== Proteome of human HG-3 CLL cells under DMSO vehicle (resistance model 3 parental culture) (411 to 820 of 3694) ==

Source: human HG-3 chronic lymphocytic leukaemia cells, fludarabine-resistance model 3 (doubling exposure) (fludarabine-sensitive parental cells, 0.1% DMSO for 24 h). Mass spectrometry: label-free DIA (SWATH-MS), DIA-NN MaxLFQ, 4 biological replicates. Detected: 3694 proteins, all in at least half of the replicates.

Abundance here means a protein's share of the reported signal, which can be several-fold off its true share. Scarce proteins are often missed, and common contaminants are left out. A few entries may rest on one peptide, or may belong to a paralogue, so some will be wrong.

PSIP1: 0.056%; GSPT1: 0.056%; NUDC: 0.056%; SRSF7: 0.056%; SERPINB9: 0.056%; RTCB: 0.056%; AHNAK: 0.056%; G3BP1: 0.055%.
COX7C: 0.055%; MAP4: 0.055%; AIMP1: 0.055%; SRSF2: 0.055%; EWSR1: 0.055%; DHX15: 0.054%; RNPS1: 0.054%; PSMD6: 0.054%.
USP5: 0.054%; UPF1: 0.053%; CPOX: 0.053%; EIF3L: 0.053%; SPTBN1: 0.053%; ACADM: 0.053%; MS4A1: 0.053%; BICD2: 0.053%.
MX1: 0.052%; DLD: 0.052%; DDX39B: 0.052%; ENTPD1: 0.052%; DLAT: 0.052%; STAT1: 0.052%; RAD23B: 0.052%; SLC3A2: 0.052%.
TANGO2: 0.052%; SNRPF: 0.052%; RBMX: 0.051%; RPS17: 0.051%; GSR: 0.051%; SARNP: 0.051%; EIF3E: 0.051%; QARS1: 0.051%.
PCBP1: 0.051%; PGLS: 0.051%; EFTUD2: 0.051%; VPS35: 0.05%; ACLY: 0.05%; RCC1: 0.05%; PAFAH1B2: 0.05%; PSMB3: 0.05%.
MTDH: 0.05%; SRRT: 0.049%; TBCA: 0.049%; ALDH18A1: 0.049%; SF3A1: 0.049%; DDX17: 0.049%; CORO1C: 0.049%; YWHAQ: 0.049%.
SEC61B: 0.048%; NME1: 0.048%; BUB3: 0.048%; ATP5PD: 0.048%; PFDN1: 0.048%; DEK: 0.048%; EIF5A: 0.048%; DBI: 0.048%.
SMAP2: 0.047%; FSCN1: 0.047%; PSMC2: 0.047%; HADH: 0.047%; STIP1: 0.047%; PSMC3: 0.047%; EIF3I: 0.047%; GLS: 0.047%.
PABPN1: 0.047%; YWHAH: 0.047%; RAD1: 0.046%; TPR: 0.046%; WIPF1: 0.046%; TNPO1: 0.046%; MAT2B: 0.046%; FARSB: 0.046%.
RUVBL1: 0.046%; RPL10: 0.046%; MRPL38: 0.046%; NOLC1: 0.045%; HLA-DPB1: 0.045%; ALDH2: 0.045%; RCC2: 0.045%; PSMD13: 0.045%.
ARL6IP5: 0.045%; BLVRA: 0.045%; RPLP0: 0.045%; DNAJC2: 0.045%; TMX1: 0.045%; EZR: 0.045%; RBBP7: 0.045%; VASP: 0.045%.
ABCE1: 0.045%; SDHA: 0.045%; HNRNPC: 0.044%; TCEA1: 0.044%; UQCRC1: 0.044%; JPT2: 0.044%; HARS1: 0.044%; PDCD4: 0.044%.
NUP210: 0.044%; RRM1: 0.044%; PFDN6: 0.044%; PDAP1: 0.044%; U2SURP: 0.044%; NUP153: 0.044%; PPP1CA: 0.044%; NDUFA4: 0.044%.
HADHA: 0.044%; POLR2A: 0.044%; EDF1: 0.044%; PCMT1: 0.044%; LASP1: 0.044%; SNRNP200: 0.044%; TMPO: 0.044%; MAPK1: 0.043%.
RAC2: 0.043%; GCN1: 0.043%; KARS1: 0.043%; GOT1: 0.043%; ADH5: 0.043%; BAX: 0.043%; UQCRB: 0.043%; AIFM1: 0.043%.
PSMC6: 0.043%; PFKP: 0.043%; SF3B1: 0.043%; SEPTIN6: 0.042%; GNAI3: 0.042%; PTPN6: 0.042%; RHOG: 0.042%; CAND1: 0.042%.
AKR1A1: 0.042%; MSH2: 0.042%; HNRNPD: 0.042%; CTPS1: 0.042%; GRAP2: 0.042%; SF3B3: 0.042%; CHMP4B: 0.042%; IRF4: 0.042%.
PFAS: 0.042%; GFPT1: 0.042%; BCAP31: 0.042%; SRRM2: 0.041%; RBM23: 0.041%; ACTR1A: 0.041%; CHORDC1: 0.041%; PSME3: 0.041%.
POGZ: 0.041%; SAE1: 0.041%; GLOD4: 0.041%; ASNS: 0.041%; NOP58: 0.041%; HNRNPUL2: 0.041%; CCAR2: 0.041%; USP14: 0.041%.
APEH: 0.041%; ADSS2: 0.041%; VPS26A: 0.04%; NAPA: 0.04%; LMNB2: 0.04%; DYNC1H1: 0.04%; THRAP3: 0.04%; ICAM1: 0.04%.
PSMC4: 0.04%; CCDC50: 0.04%; VWA8: 0.04%; EIF3H: 0.04%; RPL9: 0.04%; ENO2: 0.04%; MAPRE1: 0.04%; SSRP1: 0.04%.
ACAA2: 0.04%; WAS: 0.04%; RAB8A: 0.039%; CASP1: 0.039%; ERP44: 0.039%; TRA2A: 0.039%; PSMB9: 0.039%; PRPF8: 0.039%.
PRDX3: 0.039%; PSMD12: 0.039%; SLC25A3: 0.039%; PDCD6IP: 0.039%; EIF3M: 0.039%; NDUFS1: 0.039%; DCPS: 0.039%; SEPTIN1: 0.038%.
HAT1: 0.038%; SRP14: 0.038%; SAFB: 0.038%; CSK: 0.038%; PSMD11: 0.038%; PRMT5: 0.038%; ANXA5: 0.038%; COQ9: 0.038%.
CIRBP: 0.038%; MYL6: 0.038%; UBE2K: 0.038%; FERMT3: 0.038%; RPL38: 0.038%; ARGLU1: 0.038%; ATP6V1A: 0.037%; IMPA1: 0.037%.
SF3A3: 0.037%; DAZAP1: 0.037%; SARS1: 0.037%; ESYT1: 0.037%; PDCD10: 0.037%; SLIRP: 0.037%; FKBP5: 0.037%; PSMD3: 0.037%.
DECR1: 0.037%; PMPCB: 0.037%; CD44: 0.037%; CD48: 0.037%; HNRNPH3: 0.037%; DNAJC8: 0.037%; ZRANB2: 0.036%; LSP1: 0.036%.
HNRNPA3: 0.036%; PRKCD: 0.036%; EIF5B: 0.036%; PRPF6: 0.036%; LMAN1: 0.036%; IQGAP1: 0.036%; HNRNPAB: 0.036%; EIF3B: 0.036%.
RPL24: 0.036%; GNL3: 0.036%; RBM3: 0.036%; NSUN2: 0.036%; TOMM40: 0.036%; TUBA4A: 0.035%; PLEK: 0.035%; CD74: 0.035%.
NPEPPS: 0.035%; HSD17B12: 0.035%; CRNKL1: 0.035%; RPL21: 0.035%; PDHB: 0.035%; CAB39: 0.035%; SEC31A: 0.035%; PMVK: 0.035%.
BAG2: 0.035%; NUDT5: 0.035%; GSTP1: 0.035%; ETFA: 0.035%; NSFL1C: 0.035%; PSMC1: 0.035%; PAFAH1B3: 0.035%; SLAMF1: 0.035%.
BCLAF1: 0.035%; DBNL: 0.035%; LANCL1: 0.035%; VPS29: 0.035%; CTSH: 0.034%; ANXA4: 0.034%; GET3: 0.034%; PEF1: 0.034%.
SEPTIN11: 0.034%; GRB2: 0.034%; ABHD14B: 0.034%; VCL: 0.034%; CYB5R3: 0.034%; NDUFA13: 0.034%; NUP50: 0.034%; SNU13: 0.034%.
ALYREF: 0.034%; IDH1: 0.034%; MAP2K6: 0.034%; GALK1: 0.034%; CAPZA1: 0.033%; ACTBL2: 0.033%; SMARCB1: 0.033%; AARS1: 0.033%.
CSDE1: 0.033%; PGM1: 0.033%; R3HCC1: 0.033%; TMEM33: 0.033%; SPCS3: 0.033%; NSDHL: 0.033%; COPB1: 0.033%; DRG1: 0.033%.
ACIN1: 0.033%; COPG1: 0.033%; NOP56: 0.033%; SRP68: 0.033%; SNX3: 0.033%; ATXN10: 0.033%; RBM12: 0.033%; GFM1: 0.033%.
HDGF: 0.033%; MZB1: 0.033%; MACF1: 0.033%; PPAT: 0.033%; OXCT1: 0.032%; AIMP2: 0.032%; TIMM23: 0.032%; PPIF: 0.032%.
GLRX3: 0.032%; ATAD3A: 0.032%; FNBP1: 0.032%; LSM2: 0.032%; ECH1: 0.032%; PFKL: 0.032%; NAA10: 0.032%; ABCF2: 0.032%.
DDX46: 0.032%; WDR18: 0.032%; TBCB: 0.032%; EHD4: 0.032%; CTSC: 0.032%; ANXA7: 0.032%; GTF2I: 0.032%; PGAM5: 0.032%.
LSM6: 0.032%; H1-5: 0.032%; LYSMD2: 0.032%; API5: 0.031%; TOMM70: 0.031%; DCTN2: 0.031%; EIF4B: 0.031%; NLN: 0.031%.
RAB18: 0.031%; USP7: 0.031%; AP3B1: 0.031%; CPNE3: 0.031%; HLA-A: 0.031%; UBR5: 0.031%; MYBBP1A: 0.031%; GNG5: 0.031%.
XRN2: 0.031%; GLO1: 0.031%; CAPN1: 0.031%; PQBP1: 0.031%; PSMD9: 0.031%; EMG1: 0.031%; RPN2: 0.031%; SSR1: 0.031%.
ALDH9A1: 0.031%; HMGA1: 0.031%; BTF3L4: 0.03%; IMP3: 0.03%; POLR2E: 0.03%; AP1B1: 0.03%; NDUFS3: 0.03%; VAMP8: 0.03%.
PSMA7: 0.03%; PTBP3: 0.03%; MVP: 0.03%; NOC2L: 0.03%; TMED10: 0.03%; TRA2B: 0.03%; KPNA2: 0.03%; ADSL: 0.03%.
FLNB: 0.03%; COX6B1: 0.03%; DR1: 0.03%; CCAR1: 0.03%; EIF4A3: 0.03%; LONP1: 0.03%; AP2A1: 0.03%; HK1: 0.03%.
MRPL37: 0.03%; PSMB8: 0.03%; TWF2: 0.03%; RRM2: 0.03%; PDS5A: 0.03%; U2AF2: 0.029%; CCDC124: 0.029%; SUCLG2: 0.029%.
C1QBP: 0.029%; ADAR: 0.029%; NDUFB11: 0.029%; FDXR: 0.029%; NUDT21: 0.029%; ACSL1: 0.029%; NARS1: 0.029%; NDUFAB1: 0.029%.
POLR1D: 0.029%; RSU1: 0.029%; PABPC1: 0.029%; ACAT2: 0.029%; PSMD2: 0.029%; CORO7: 0.029%; WDR77: 0.029%; ZNF207: 0.029%.
ACOT1: 0.029%; HUWE1: 0.029%; TCERG1: 0.029%; FLOT1: 0.029%; RTRAF: 0.029%; UBE2M: 0.029%; SNRPB2: 0.029%; MARCKS: 0.029%.
HSD17B4: 0.028%; CYC1: 0.028%; STOML2: 0.028%; RCSD1: 0.028%; CAPG: 0.028%; MLEC: 0.028%; G6PD: 0.028%; NAA15: 0.028%.
PES1: 0.028%; CSTB: 0.028%.